Homo sapiens Inhibin alpha chain (INHA) [P05111]

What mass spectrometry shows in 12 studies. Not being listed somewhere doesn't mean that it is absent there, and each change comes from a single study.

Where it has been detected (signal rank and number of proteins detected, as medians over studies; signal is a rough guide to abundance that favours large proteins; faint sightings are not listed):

  granulosa cells | #600 of 4000 (4 studies, 180 to 1000)
  amniotic fluid | #880 of 1800 (1 study)
  placenta barrier model | #2800 of 7200 (1 study)
  ovarian carcinoma | #2200 of 4400 (1 study)
  testis | #2800 of 5700 (1 study)
  adrenal gland | #4500 of 6900 (2 studies, 4200 to 4800)

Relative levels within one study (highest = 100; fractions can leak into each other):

  NCI-H1437 cells culture medium 100

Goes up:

  adrenocortical tumour vs normal adrenal tissue — adrenal gland tissue from children — 4.5-fold (n=32)
  about 31-33 weeks vs about 20 weeks of gestation — albumin-depleted amniotic fluid from pregnant women — 1.6-fold (n=7)
  late-stage vs early-stage model — bioprinted 3D vascularized placenta barrier tissue models made from primary human trophoblasts and stroma cells — 5.8-fold (n=3)